Drosophila melanogaster Trailer hitch, isoform H (tral) [M9PF20]

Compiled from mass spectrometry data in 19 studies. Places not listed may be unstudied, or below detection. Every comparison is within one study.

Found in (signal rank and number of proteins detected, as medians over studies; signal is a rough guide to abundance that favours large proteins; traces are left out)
- embryo  no. 440 of 1600 (1 study)
- head  no. 1000 of 5300 (3 studies, 930 to 1800)
- testis  no. 1200 of 5700 (1 study)
- S2R+ cells  no. 1400 of 4200 (1 study)
- S2 cells  no. 850 of 1400 (1 study)
- S2 cells (Drosophila melanogaster with Cricket paralysis virus)  no. 850 of 1400 (1 study)
- whole body  no. 1700 of 4900 (2 studies, 220 to 3100)
- midgut  no. 1700 of 2400 (1 study)
- prepupa  no. 3100 of 6900 (1 study)

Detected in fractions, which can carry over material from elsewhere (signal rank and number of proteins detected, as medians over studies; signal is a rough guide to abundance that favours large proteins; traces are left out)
- embryo, nucleus  no. 260 of 3600 (1 study)
- L2-4 cells, chromatin  no. 560 of 3400 (1 study)
- Kc167 cells, nucleus  no. 680 of 3600 (1 study)
- L2-4 cells, final pellet  no. 670 of 3300 (1 study)
- L2-4 cells, membranes  no. 860 of 3900 (1 study)
- S2 cells, lipid droplets  no. 900 of 4100 (1 study)
- L2-4 cells, cytoplasm  no. 820 of 3300 (1 study)

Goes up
- salm knockdown vs wild type, in indirect flight muscles of adult Drosophila melanogaster: 2.8× (n=2)

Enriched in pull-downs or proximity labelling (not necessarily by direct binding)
- GFP-Aub pull-down vs GFP alone, in anti-GFP pull-downs from 0-2 h Drosophila melanogaster embryos expressing cytoplasmic GFP: 2.4× (n=4)
- GFP-Aub pull-down in oskar mutant embryos vs GFP alone, in anti-GFP pull-downs from 0-2 h Drosophila melanogaster embryos expressing cytoplasmic GFP: 3.2× (n=4)
- cytosolic V5-TurboID vs lacZ without TurboID, in NeutrAvidin pull-downs of biotinylated proteins from fat body of Drosophila melanogaster larvae 6 h after wing imaginal disc ablation: 11× (n=3)
- cytosolic V5-TurboID vs lacZ without TurboID, in NeutrAvidin pull-downs of biotinylated proteins from fat body of Drosophila melanogaster larvae 0 h after wing imaginal disc ablation: quantified only in cytosolic V5-TurboID (n=3)
- cytosolic V5-TurboID vs lacZ without TurboID, in NeutrAvidin pull-downs of biotinylated proteins from fat body of non-ablated Drosophila melanogaster larvae, sampled at the 0 h time point: quantified only in cytosolic V5-TurboID (n=3)
- SmD3::HA pull-down vs no-tag control, in anti-HA pull-downs from wing imaginal discs of third-instar Drosophila melanogaster larvae: 6.4× (n=4)

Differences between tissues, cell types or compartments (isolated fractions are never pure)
- jump muscle vs flight muscle, in Drosophila melanogaster: 2.4× higher (n=2)

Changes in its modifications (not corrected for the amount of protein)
- K11 SUMOylation (diGly remnant on lysine) (M9PF14): 6xHis-SUMO-TR pull-down vs wild-type control pull-down, in ovaries of adult Drosophila melanogaster, Ni-affinity purified and K-GG enriched: quantified only in His-SUMO (n=3)
- K17 SUMOylation (diGly remnant on lysine) (M9PF14): 6xHis-SUMO-TR pull-down vs wild-type control pull-down, in ovaries of adult Drosophila melanogaster, Ni-affinity purified and K-GG enriched: quantified only in His-SUMO (n=3)